Protein content of human 3D intestinal organoids exposed to bovine milk proteins (1 to 409 of 1639)

Human intestinal organoids were grown on a microarrayed, high-throughput 3D platform and exposed for 3-8 h to the bovine milk proteins lactoferrin and osteopontin, given alone or as soluble complexes or complex coacervates of the two, or to control media. The aim was to gauge how well these milk proteins are taken up by intestinal epithelium. Lactoferrin is an iron-binding glycoprotein and osteopontin a phosphorylated acidic glycoprotein, and both are thought to modulate immunity and gut health. This page pools all exposure conditions and controls, so it describes the organoid proteome in general rather than any single treatment.

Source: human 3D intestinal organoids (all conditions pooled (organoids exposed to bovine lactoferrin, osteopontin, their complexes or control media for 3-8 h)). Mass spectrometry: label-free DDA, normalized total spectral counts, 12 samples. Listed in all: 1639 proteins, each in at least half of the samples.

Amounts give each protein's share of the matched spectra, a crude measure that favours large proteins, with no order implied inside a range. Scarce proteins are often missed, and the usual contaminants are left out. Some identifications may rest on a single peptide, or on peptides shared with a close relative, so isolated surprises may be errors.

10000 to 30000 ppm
gene name	description
AHNAK	Neuroblast differentiation-associated protein AHNAK

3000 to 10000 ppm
gene name	name
ACTB	Actin, cytoplasmic 1
ACTN4	Alpha-actinin-4
ALDOA	Fructose-bisphosphate aldolase A
ANXA2	Annexin A2
ATP1A1	Sodium/potassium-transporting ATPase subunit alpha-1
CLTC	Clathrin heavy chain 1
DSP	Desmoplakin
DYNC1H1	Cytoplasmic dynein 1 heavy chain 1
EEF2	Elongation factor 2
ENO1	Alpha-enolase
FASN	Fatty acid synthase
FCGBP	IgGFc-binding protein
FLNB	Filamin-B
GAPDH	Glyceraldehyde-3-phosphate dehydrogenase
GPI	Glucose-6-phosphate isomerase
H4C1	Histone H4
HSP90AA1	Heat shock protein HSP 90-alpha
HSP90AB1	Heat shock protein HSP 90-beta
HSP90B1	Endoplasmin
HSPA8	Heat shock cognate 71 kDa protein
HSPD1	60 kDa heat shock protein, mitochondrial
KRT18	Keratin, type I cytoskeletal 18
KRT19	Keratin, type I cytoskeletal 19
KRT8	Keratin, type II cytoskeletal 8
LMNA	Prelamin-A/C
MYH14	Myosin-14
MYH9	Myosin-9
P4HB	Protein disulfide-isomerase
PGK1	Phosphoglycerate kinase 1
PKM	Pyruvate kinase PKM
PLEC	Plectin
SPTAN1	Spectrin alpha chain, non-erythrocytic 1
SPTBN1	Spectrin beta chain, non-erythrocytic 1
TUBB	Tubulin beta chain
TUBB4B	Tubulin beta-4B chain
VIL1	Villin-1

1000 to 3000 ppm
symbol	protein
ACAA2	3-ketoacyl-CoA thiolase, mitochondrial
ACADVL	Very long-chain specific acyl-CoA dehydrogenase, mitochondrial
ACLY	ATP-citrate synthase
ACO2	Aconitate hydratase, mitochondrial
ACSL1	Long-chain-fatty-acid--CoA ligase 1
ACSL5	Long-chain-fatty-acid--CoA ligase 5
ACTN1	Alpha-actinin-1
AGR2	Anterior gradient protein 2 homolog
AGR3	Anterior gradient protein 3
AHCY	Adenosylhomocysteinase
AKR1B10	Aldo-keto reductase family 1 member B10
ALDH18A1	Delta-1-pyrroline-5-carboxylate synthase
ALDH1A1	Aldehyde dehydrogenase 1A1
ALDH2	Aldehyde dehydrogenase, mitochondrial
ALDOB	Fructose-bisphosphate aldolase B
ALDOC	Fructose-bisphosphate aldolase C
ANPEP	Aminopeptidase N
ANXA1	Annexin A1
ANXA11	Annexin A11
ANXA13	Annexin A13
ANXA4	Annexin A4
ARCN1	Coatomer subunit delta
ASL	Argininosuccinate lyase
ATP2A2	Sarcoplasmic/endoplasmic reticulum calcium ATPase 2
ATP5F1A	ATP synthase F(1) complex subunit alpha, mitochondrial
ATP5F1B	ATP synthase F(1) complex subunit beta, mitochondrial
CALM1	Calmodulin-1
CALR	Calreticulin
CAND1	Cullin-associated NEDD8-dissociated protein 1
CAPZB	F-actin-capping protein subunit beta
CAT	Catalase
CCT2	T-complex protein 1 subunit beta
CCT3	T-complex protein 1 subunit gamma
CCT5	T-complex protein 1 subunit epsilon
CCT8	T-complex protein 1 subunit theta
CDH17	Cadherin-17
CFL1	Cofilin-1
CGN	Cingulin
CLCA1	Calcium-activated chloride channel regulator 1
CNDP2	Cytosolic non-specific dipeptidase
COPA	Coatomer subunit alpha
COPB2	Coatomer subunit beta'
CTNNA1	Catenin alpha-1
CTNNB1	Catenin beta-1
CTNND1	Catenin delta-1
CTSD	Cathepsin D
DDX17	Probable ATP-dependent RNA helicase DDX17
DHX9	ATP-dependent RNA helicase A
DNM2	Dynamin-2
DPYSL2	Dihydropyrimidinase-related protein 2
EEF1A1	Elongation factor 1-alpha 1
EIF4A1	Eukaryotic initiation factor 4A-I
EIF4G1	Eukaryotic translation initiation factor 4 gamma 1
EIF5A	Eukaryotic translation initiation factor 5A-1
EPB41L2	Band 4.1-like protein 2
EPPK1	Epiplakin
EPRS1	Bifunctional glutamate/proline--tRNA ligase
ERO1A	ERO1-like protein alpha
ETFB	Electron transfer flavoprotein subunit beta
EZR	Ezrin
FABP1	Fatty acid-binding protein, liver
FLNA	Filamin-A
GANAB	Neutral alpha-glucosidase AB
GDI2	Rab GDP dissociation inhibitor beta
GFPT1	Glutamine--fructose-6-phosphate aminotransferase [isomerizing] 1
GSN	Gelsolin
GSTP1	Glutathione S-transferase P
HADHB	Trifunctional enzyme subunit beta, mitochondrial
HDLBP	Vigilin
HK2	Hexokinase-2
HKDC1	Hexokinase HKDC1
HNRNPA2B1	Heterogeneous nuclear ribonucleoproteins A2/B1
HNRNPK	Heterogeneous nuclear ribonucleoprotein K
HNRNPL	Heterogeneous nuclear ribonucleoprotein L
HNRNPM	Heterogeneous nuclear ribonucleoprotein M
HNRNPU	Heterogeneous nuclear ribonucleoprotein U
HSD17B4	Peroxisomal multifunctional enzyme type 2
HSPA1A	Heat shock 70 kDa protein 1A
HSPA4	Heat shock 70 kDa protein 4
HSPA5	Endoplasmic reticulum chaperone BiP
HSPA9	Stress-70 protein, mitochondrial
HYOU1	Hypoxia up-regulated protein 1
IDH1	Isocitrate dehydrogenase [NADP] cytoplasmic
IDH2	Isocitrate dehydrogenase [NADP], mitochondrial
ILF3	Interleukin enhancer-binding factor 3
IMMT	MICOS complex subunit MIC60
IQGAP1	Ras GTPase-activating-like protein IQGAP1
IQGAP2	Ras GTPase-activating-like protein IQGAP2
ITGB1	Integrin beta-1
ITGB4	Integrin beta-4
JUP	Junction plakoglobin
KHSRP	Far upstream element-binding protein 2
KRT20	Keratin, type I cytoskeletal 20
KRT7	Keratin, type II cytoskeletal 7
LAD1	Ladinin-1
LASP1	LIM and SH3 domain protein 1
LDHA	L-lactate dehydrogenase A chain
LDHB	L-lactate dehydrogenase B chain
LGALS3	Galectin-3
LGALS4	Galectin-4
LIMA1	LIM domain and actin-binding protein 1
LMNB1	Lamin-B1
LMO7	LIM domain only protein 7
LRBA	Lipopolysaccharide-responsive and beige-like anchor protein
LRPPRC	Leucine-rich PPR motif-containing protein, mitochondrial
LSS	Lanosterol synthase
MATR3	Matrin-3
MDH2	Malate dehydrogenase, mitochondrial
MTHFD1	C-1-tetrahydrofolate synthase, cytoplasmic
MTTP	Microsomal triglyceride transfer protein large subunit
MUC13	Mucin-13
MVP	Major vault protein
MYL6	Myosin light polypeptide 6
MYO6	Unconventional myosin-VI
MYO7B	Unconventional myosin-VIIb
MYOF	Myoferlin
NCL	Nucleolin
NDRG1	Protein NDRG1
NHERF1	Na(+)/H(+) exchange regulatory cofactor NHE-RF1
NME1	Nucleoside diphosphate kinase A
NPEPPS	Puromycin-sensitive aminopeptidase
OGDH	2-oxoglutarate dehydrogenase complex component E1
PA2G4	Proliferation-associated protein 2G4
PCBP1	Poly(rC)-binding protein 1
PDCD6IP	Programmed cell death 6-interacting protein
PDIA3	Protein disulfide-isomerase A3
PDIA4	Protein disulfide-isomerase A4
PFKP	ATP-dependent 6-phosphofructokinase, platelet type
PFN1	Profilin-1
PGAM1	Phosphoglycerate mutase 1
PGM1	Phosphoglucomutase-1
PIGR	Polymeric immunoglobulin receptor
PLS1	Plastin-1
PPIA	Peptidyl-prolyl cis-trans isomerase A
PPIB	Peptidyl-prolyl cis-trans isomerase B
PRDX1	Peroxiredoxin-1
PRDX2	Peroxiredoxin-2
PRKCSH	Glucosidase 2 subunit beta
PRKDC	DNA-dependent protein kinase catalytic subunit
PSMD2	26S proteasome non-ATPase regulatory subunit 2
RPL3	Large ribosomal subunit protein uL3
RPL6	Large ribosomal subunit protein eL6
RPS3	Small ribosomal subunit protein uS3
RPS3A	Small ribosomal subunit protein eS1
RRBP1	Ribosome-binding protein 1
S100A6	Protein S100-A6
SCP2	Sterol carrier protein 2
SDHA	Succinate dehydrogenase [ubiquinone] flavoprotein subunit, mitochondrial
SEC31A	Protein transport protein Sec31A
SERPINB1	Leukocyte elastase inhibitor
SFN	14-3-3 protein sigma
SHMT2	Serine hydroxymethyltransferase, mitochondrial
SI	Sucrase-isomaltase, intestinal
SND1	Staphylococcal nuclease domain-containing protein 1
STIP1	Stress-induced-phosphoprotein 1
TAGLN2	Transgelin-2
TALDO1	Transaldolase
TCP1	T-complex protein 1 subunit alpha
TJP2	Tight junction protein 2
TKT	Transketolase
TLN1	Talin-1
TPI1	Triosephosphate isomerase
TUBA1B	Tubulin alpha-1B chain
TUBA4A	Tubulin alpha-4A chain
TUFM	Elongation factor Tu, mitochondrial
UBA1	Ubiquitin-like modifier-activating enzyme 1
UGP2	UTP--glucose-1-phosphate uridylyltransferase
UQCRC1	Cytochrome b-c1 complex subunit 1, mitochondrial
USO1	General vesicular transport factor p115
VCL	Vinculin
VCP	Transitional endoplasmic reticulum ATPase
VDAC1	Non-selective voltage-gated ion channel VDAC1
WDR1	WD repeat-containing protein 1
XRCC6	X-ray repair cross-complementing protein 6
YWHAB	14-3-3 protein beta/alpha
YWHAE	14-3-3 protein epsilon
YWHAH	14-3-3 protein eta
YWHAQ	14-3-3 protein theta
YWHAZ	14-3-3 protein zeta/delta

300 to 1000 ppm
symbol	protein
AARS1	Alanine--tRNA ligase, cytoplasmic
ACSS2	Acetyl-coenzyme A synthetase, cytoplasmic
ACTR3	Actin-related protein 3
ACY1	Aminoacylase-1
ADH1C	Alcohol dehydrogenase 1C
ADH5	Alcohol dehydrogenase class-3
AK2	Adenylate kinase 2, mitochondrial
AK3	GTP:AMP phosphotransferase AK3, mitochondrial
AKR1A1	Aldo-keto reductase family 1 member A1
AKR1C3	Aldo-keto reductase family 1 member C3
ANXA10	Annexin A10
ANXA3	Annexin A3
ANXA5	Annexin A5
AP1B1	AP-1 complex subunit beta-1
APEX1	DNA repair nuclease/redox regulator APEX1
ARHGAP18	Rho GTPase-activating protein 18
ASS1	Argininosuccinate synthase
ATIC	Bifunctional purine biosynthesis protein ATIC
ATP6V1A	V-type proton ATPase catalytic subunit A
BCAP31	B-cell receptor-associated protein 31
BZW1	eIF5-mimic protein 2
CA2	Carbonic anhydrase 2
CANX	Calnexin
CAP1	Adenylyl cyclase-associated protein 1
CAPN1	Calpain-1 catalytic subunit
CAPN2	Calpain-2 catalytic subunit
CAPZA1	F-actin-capping protein subunit alpha-1
CARMIL1	F-actin-uncapping protein LRRC16A
CBR1	Carbonyl reductase [NADPH] 1
CCT4	T-complex protein 1 subunit delta
CCT6A	T-complex protein 1 subunit zeta
CCT7	T-complex protein 1 subunit eta
CD2AP	CD2-associated protein
CDH1	Cadherin-1
CES2	Cocaine esterase
CHGA	Chromogranin-A
CKAP4	Cytoskeleton-associated protein 4
CLIC1	Chloride intracellular channel protein 1
COPB1	Coatomer subunit beta
COPG1	Coatomer subunit gamma-1
CORO1B	Coronin-1B
CPS1	Carbamoyl-phosphate synthase [ammonia], mitochondrial
CPT1A	Carnitine O-palmitoyltransferase 1, liver isoform
CSE1L	Exportin-2
CSTB	Cystatin-B
CTTN	Src substrate cortactin
DARS1	Aspartate--tRNA ligase, cytoplasmic
DDX1	ATP-dependent RNA helicase DDX1
DDX39B	Spliceosome RNA helicase DDX39B
DDX3X	ATP-dependent RNA helicase DDX3X
DDX5	Probable ATP-dependent RNA helicase DDX5
DLD	Dihydrolipoyl dehydrogenase, mitochondrial
DPP3	Dipeptidyl peptidase 3
ECHS1	Enoyl-CoA hydratase, mitochondrial
EEF1D	Elongation factor 1-delta
EEF1G	Elongation factor 1-gamma
EIF3A	Eukaryotic translation initiation factor 3 subunit A
EIF3B	Eukaryotic translation initiation factor 3 subunit B
EIF4A2	Eukaryotic initiation factor 4A-II
EML4	Echinoderm microtubule-associated protein-like 4
EPCAM	Epithelial cell adhesion molecule
ESYT1	Extended synaptotagmin-1
GART	Trifunctional purine biosynthetic protein adenosine-3
GCN1	Stalled ribosome sensor GCN1
GLUD1	Glutamate dehydrogenase 1, mitochondrial
GMDS	GDP-mannose 4,6 dehydratase
GOLGB1	Golgin subfamily B member 1
GOT1	Aspartate aminotransferase, cytoplasmic
GOT2	Aspartate aminotransferase, mitochondrial
H1-5	Histone H1.5
H2BC18	Histone H2B type 2-F
HADHA	Trifunctional enzyme subunit alpha, mitochondrial
HDGF	Hepatoma-derived growth factor
HEXB	Beta-hexosaminidase subunit beta
HMGCS1	Hydroxymethylglutaryl-CoA synthase, cytoplasmic
HNRNPA1	Heterogeneous nuclear ribonucleoprotein A1
HNRNPA3	Heterogeneous nuclear ribonucleoprotein A3
HNRNPC	Heterogeneous nuclear ribonucleoproteins C1/C2
HNRNPF	Heterogeneous nuclear ribonucleoprotein F
HNRNPR	Heterogeneous nuclear ribonucleoprotein R
HNRNPUL2	Heterogeneous nuclear ribonucleoprotein U-like protein 2
HPGD	15-hydroxyprostaglandin dehydrogenase [NAD(+)]
HSD17B11	Estradiol 17-beta-dehydrogenase 11
HSD17B2	17-beta-hydroxysteroid dehydrogenase type 2
HSPE1	10 kDa heat shock protein, mitochondrial
IGF2R	Cation-independent mannose-6-phosphate receptor
INF2	Inverted formin-2
ITGA6	Integrin alpha-6
KIF5B	Kinesin-1 heavy chain
KPNB1	Importin subunit beta-1
KTN1	Kinectin
LAP3	Cytosol aminopeptidase
LMAN1	Protein ERGIC-53
LMNB2	Lamin-B2
LPP	Lipoma-preferred partner
LRRFIP1	Leucine-rich repeat flightless-interacting protein 1
LTA4H	Leukotriene A-4 hydrolase
LYZ	Lysozyme C
MACROH2A1	Core histone macro-H2A.1
MAOA	Amine oxidase [flavin-containing] A
MARCKS	Myristoylated alanine-rich C-kinase substrate
MIF	Macrophage migration inhibitory factor
MISP	Mitotic interactor and substrate of PLK1
MLEC	Malectin
MUC2	Mucin-2
MYO18A	Unconventional myosin-XVIIIa
NDUFS1	NADH-ubiquinone oxidoreductase 75 kDa subunit, mitochondrial
NME2	Nucleoside diphosphate kinase B
NNT	NAD(P) transhydrogenase, mitochondrial
NONO	Non-POU domain-containing octamer-binding protein
NOP56	Nucleolar protein 56
NPM1	Nucleophosmin
NSF	Vesicle-fusing ATPase
NUMA1	Nuclear mitotic apparatus protein 1
P4HA1	Prolyl 4-hydroxylase subunit alpha-1
PABPC1	Polyadenylate-binding protein 1
PAK2	Serine/threonine-protein kinase PAK 2
PCBP2	Poly(rC)-binding protein 2
PCK2	Phosphoenolpyruvate carboxykinase [GTP], mitochondrial
PDLIM5	PDZ and LIM domain protein 5
PEBP1	Phosphatidylethanolamine-binding protein 1
PEPD	Xaa-Pro dipeptidase
PFKL	ATP-dependent 6-phosphofructokinase, liver type
PGD	6-phosphogluconate dehydrogenase, decarboxylating
PGRMC1	Membrane-associated progesterone receptor component 1
PHB2	Prohibitin-2
PHGDH	D-3-phosphoglycerate dehydrogenase
PKP2	Plakophilin-2
PKP3	Plakophilin-3
PLCB3	1-phosphatidylinositol 4,5-bisphosphate phosphodiesterase beta-3
PLIN3	Perilipin-3
PPA1	Inorganic pyrophosphatase
PPL	Periplakin
PPP2R1A	Serine/threonine-protein phosphatase 2A 65 kDa regulatory subunit A alpha isoform
PRDX3	Thioredoxin-dependent peroxide reductase, mitochondrial
PRDX4	Peroxiredoxin-4
PRDX6	Peroxiredoxin-6
PSMD1	26S proteasome non-ATPase regulatory subunit 1
PSMD11	26S proteasome non-ATPase regulatory subunit 11
PSMD3	26S proteasome non-ATPase regulatory subunit 3
PSME1	Proteasome activator complex subunit 1
PTPRF	Receptor-type tyrosine-protein phosphatase F
PYGB	Glycogen phosphorylase, brain form
RACK1	Small ribosomal subunit protein RACK1
RAD23B	UV excision repair protein RAD23 homolog B
RANBP2	E3 SUMO-protein ligase RanBP2
RARS1	Arginine--tRNA ligase, cytoplasmic
RNPEP	Aminopeptidase B
ROCK2	Rho-associated protein kinase 2
RPL4	Large ribosomal subunit protein uL4
RPL5	Large ribosomal subunit protein uL18
RPL7	Large ribosomal subunit protein uL30
RPL7A	Large ribosomal subunit protein eL8
RPLP0	Large ribosomal subunit protein uL10
RPLP2	Large ribosomal subunit protein P2
RPN1	Dolichyl-diphosphooligosaccharide--protein glycosyltransferase subunit 1
RPS18	Small ribosomal subunit protein uS13
RPS2	Small ribosomal subunit protein uS5
RPS4X	Small ribosomal subunit protein eS4, X isoform
RPS6KA1	Ribosomal protein S6 kinase alpha-1
RPS9	Small ribosomal subunit protein uS4
RTCB	RNA-splicing ligase RtcB homolog
SARG	Specifically androgen-regulated gene protein
SEPTIN9	Septin-9
SERPINB5	Serpin B5
SERPINB6	Serpin B6
SF3B1	Splicing factor 3B subunit 1
SFPQ	Splicing factor, proline- and glutamine-rich
SLC25A5	ADP/ATP translocase 2
SNRNP200	U5 small nuclear ribonucleoprotein 200 kDa helicase
SRI	Sorcin
SRSF1	Serine/arginine-rich splicing factor 1
ST13	Hsc70-interacting protein
SUCLG2	Succinate--CoA ligase [GDP-forming] subunit beta, mitochondrial
SYNCRIP	Heterogeneous nuclear ribonucleoprotein Q
TES	Testin
TKFC	Triokinase/FMN cyclase
TNKS1BP1	182 kDa tankyrase-1-binding protein
TPM1	Tropomyosin alpha-1 chain
TPM3	Tropomyosin alpha-3 chain
TPM4	Tropomyosin alpha-4 chain
TRIM25	E3 ubiquitin/ISG15 ligase TRIM25
TRIM28	Transcription intermediary factor 1-beta
TTC38	Tetratricopeptide repeat protein 38
TXNDC5	Thioredoxin domain-containing protein 5
UFL1	E3 UFM1-protein ligase 1
UGDH	UDP-glucose 6-dehydrogenase
VARS1	Valine--tRNA ligase
VDAC2	Non-selective voltage-gated ion channel VDAC2
VILL	Villin-like protein
VPS35	Vacuolar protein sorting-associated protein 35
XRCC5	X-ray repair cross-complementing protein 5
YARS1	Tyrosine--tRNA ligase, cytoplasmic

The most abundant proteins are largely cytoskeletal and junctional, including AHNAK, plectin, non-muscle myosins, spectrins, desmoplakin and the simple-epithelium keratins 8, 18, 19 and 20, along with glycolytic enzymes. Several markers point to differentiated intestinal epithelium: villin-1 and aldolase B reflect enterocytes, while FCGBP and CLCA1 are mucus components made by goblet cells.